B2RD27 cDNA, FLJ96428, highly similar to Homo sapiens proteasome (prosome, macropain) 26S subunit, non-ATPase, 7 (Mov34 homolog) (PSMD7), mRNA, Homo sapiens

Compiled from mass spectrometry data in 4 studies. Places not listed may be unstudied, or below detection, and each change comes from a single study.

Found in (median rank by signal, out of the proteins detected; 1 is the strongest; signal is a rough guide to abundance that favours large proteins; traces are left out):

* coronary artery smooth muscle cells — #980 of 3700 (2 studies, 810 to 1100)
* gingival fibroblasts (Homo sapiens with Human alphaherpesvirus 1) — #1500 of 5200 (1 study)
* craniopharyngioma — #1800 of 5300 (1 study)